**Znf608, Zinc finger protein 608 in Mus musculus**

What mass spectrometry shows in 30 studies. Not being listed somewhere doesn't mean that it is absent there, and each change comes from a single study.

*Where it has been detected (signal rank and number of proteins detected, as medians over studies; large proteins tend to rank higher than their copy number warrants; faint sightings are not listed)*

cardiac outflow tract | rank 940 of 6200 (1 study)
round spermatids | rank 2500 of 7000 (1 study)
activated B cells | rank 3300 of 7800 (2 studies, 2600 to 4100)
blood progenitor cells | rank 3500 of 8300 (1 study)
ML-1 cells | rank 3400 of 7000 (1 study)
cortical neurons | rank 3100 of 5500 (3 studies, 2700 to 3400)
B16-F10 cells | rank 3700 of 7400 (1 study)
retinal progenitor cells | rank 3100 of 4700 (1 study)
T cells | rank 4100 of 7400 (1 study)
hepatoma cells | rank 4400 of 8600 (1 study)
anterior presomitic mesoderm | rank 4600 of 7800 (1 study)
somites | rank 4800 of 7800 (1 study)
posterior presomitic mesoderm | rank 5000 of 7800 (1 study)
lymph node T cells | rank 4800 of 7000 (1 study)
IMG microglial cells | rank 5600 of 8300 (1 study)

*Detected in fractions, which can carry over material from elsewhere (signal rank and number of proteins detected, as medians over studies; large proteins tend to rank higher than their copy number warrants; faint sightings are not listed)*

brain microvessels, microvascular fragments | rank 2400 of 9100 (1 study)

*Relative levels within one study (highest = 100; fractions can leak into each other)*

fractions of neural stem cells: nucleus 100, whole 41, cytosol 34

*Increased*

LPS + IL-4 stimulation vs naive — primary B cells from mouse lymph nodes, activated in culture — 6.1-fold (n=3)
activated vs naive — primary B cells from mouse lymph nodes — 2.9-fold (n=3)
LPS and IL-4 (24 h) vs naive — CD19+ B cells sorted from lymph nodes of adult C57BL/6 mice — 4.9-fold (n=3)
anti-CD40 + IL-4 (40 h) vs naive — B cells purified from lymph nodes of adult C57BL/6 mice — 5.8-fold (n=3)
anti-IgM (40 h) vs naive — B cells purified from lymph nodes of adult C57BL/6 mice — 1.6-fold (n=3)
anti-IgM + anti-CD40 (40 h) vs naive — B cells purified from lymph nodes of adult C57BL/6 mice — 1.6-fold (n=3)
anti-IgM + anti-CD40 + IL-4 (40 h) vs naive — B cells purified from lymph nodes of adult C57BL/6 mice — 2.2-fold (n=3)
120 h vs 0 h — mouse embryonic stem cell-derived gastruloids — quantified only in 120 h (n=3)
early diplotene vs late pachytene spermatocytes — sorted male germ cells from mouse testis — 1.8-fold (n=3)

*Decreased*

Compound 27 Elovl1 inhibitor (5 days) vs vehicle — cytoplasmic fraction of bone marrow cells from INR leukemic mice co-cultured with bone marrow endothelial cells — 1.6-fold (n=3)
Compound 27 Elovl1 inhibitor (7 days) vs vehicle — membrane fraction of bone marrow cells from INR leukemic mice co-cultured with bone marrow endothelial cells — 2.5-fold (n=3)
NMDA-induced chemical LTD vs untreated — primary cortical neurons cultured from E16.5 C57BL/6 mouse embryos — 1.4-fold (n=4)
6-AN/Cys@ZIF-8 (24 h) vs untreated — mouse Hepa1-6 hepatoma cells — 2-fold (n=4)
Slc6a6 (TauT) knockout vs wild type — Lin-negative leukemia stem cells sorted from spleens of leukemic mice — 2.2-fold (n=5)
Pkp2 conditional knockout vs control — right ventricle of mice — 1.7-fold (n=5)

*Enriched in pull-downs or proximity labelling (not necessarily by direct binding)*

BirA*-LSD1 pull-down vs BirA*-NLS, retinoic acid for 66 h — streptavidin pull-downs from mouse embryonic stem cells stably expressing BirA* fusion proteins — 3.8-fold (n=4)
biotin-labelled p300 proximity pull-down vs no-biotin control — streptavidin pull-downs from mouse gastruloids expressing a p300 proximity-labelling fusion — 3.7-fold (n=3)

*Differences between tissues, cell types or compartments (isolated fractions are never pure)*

nucleus vs whole cell input — mouse neural stem cells — 2.4-fold higher (n=4)
nucleus vs cytosol — mouse neural stem cells — 2.9-fold higher (n=4)

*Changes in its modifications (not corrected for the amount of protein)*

S1452 phosphorylation (Q56A10): chronic insulin vs untreated, both insulin-stimulated — mouse 3T3-L1 adipocytes differentiated in culture — 2.8-fold higher (n=4)
S1452 phosphorylation (Q56A10): dexamethasone vs untreated, both insulin-stimulated — mouse 3T3-L1 adipocytes differentiated in culture — 2.6-fold lower (n=4)
S1452 phosphorylation (Q56A10): chronic insulin vs untreated, both unstimulated — mouse 3T3-L1 adipocytes differentiated in culture — 2.5-fold higher (n=4)
S1452 phosphorylation (Q56A10): dexamethasone vs untreated, both unstimulated — mouse 3T3-L1 adipocytes differentiated in culture — 2-fold lower (n=4)
S1452 phosphorylation (Q56A10): 72 h of epiblast-like cell induction vs untreated — mouse embryonic stem cells (E14TG2a) differentiated towards epiblast-like cells — quantified only in 72 h (n=4)
S1452 phosphorylation (Q56A10): apoE4 vs apoE3 expression — isogenic mouse Neuro-2a cells expressing human apoE — 5.8-fold lower (n=3)
S420 and/or S423 phosphorylation (Q56A10): 72 h of epiblast-like cell induction vs untreated — mouse embryonic stem cells (E14TG2a) differentiated towards epiblast-like cells — quantified only in 72 h (n=4)
S626 phosphorylation (Q56A10): chronic insulin vs untreated, both insulin-stimulated — mouse 3T3-L1 adipocytes differentiated in culture — 3.1-fold higher (n=4)
S626 phosphorylation (Q56A10): chronic insulin vs untreated, both unstimulated — mouse 3T3-L1 adipocytes differentiated in culture — 2.3-fold higher (n=4)
S626 phosphorylation (Q56A10): 72 h of epiblast-like cell induction vs untreated — mouse embryonic stem cells (E14TG2a) differentiated towards epiblast-like cells — quantified only in 72 h (n=4)
S626 phosphorylation (Q56A10): day 3 vs day 1 after plating, Erk1 R84S — mouse NIH3T3 cell clones stably expressing human Erk1 — 2.3-fold higher (n=3)
S781 phosphorylation (Q56A10): 72 h of epiblast-like cell induction vs untreated — mouse embryonic stem cells (E14TG2a) differentiated towards epiblast-like cells — quantified only in 72 h (n=4)
S963 phosphorylation (Q56A10): dexamethasone vs untreated, both insulin-stimulated — mouse 3T3-L1 adipocytes differentiated in culture — 5.5-fold lower (n=4)
S963 phosphorylation (Q56A10): 72 h of epiblast-like cell induction vs untreated — mouse embryonic stem cells (E14TG2a) differentiated towards epiblast-like cells — quantified only in 72 h (n=4)
S963 phosphorylation (Q56A10): Fgfr2 lacking exon 18 vs full-length Fgfr2 — mouse NMuMG mammary epithelial cells stably expressing the indicated construct — quantified only in Fgfr2-dE18 (n=4)
T480 phosphorylation (Q56A10): chronic insulin vs untreated, both insulin-stimulated — mouse 3T3-L1 adipocytes differentiated in culture — 2-fold higher (n=4)
T480 phosphorylation (Q56A10): dexamethasone vs untreated, both insulin-stimulated — mouse 3T3-L1 adipocytes differentiated in culture — 1.9-fold lower (n=4)
T480 phosphorylation (Q56A10): chronic insulin vs untreated, both unstimulated — mouse 3T3-L1 adipocytes differentiated in culture — 2-fold higher (n=4)
T480 phosphorylation (Q56A10): dexamethasone vs untreated, both unstimulated — mouse 3T3-L1 adipocytes differentiated in culture — 2.4-fold lower (n=4)
T635 phosphorylation (Q56A10): BCNU and auranofin (2 h) vs untreated, both stimulated with insulin — 3T3-L1 adipocytes differentiated in culture from fibroblasts — 2.1-fold higher (n=4)
T635 phosphorylation (Q56A10): 72 h of epiblast-like cell induction vs untreated — mouse embryonic stem cells (E14TG2a) differentiated towards epiblast-like cells — quantified only in 72 h (n=4)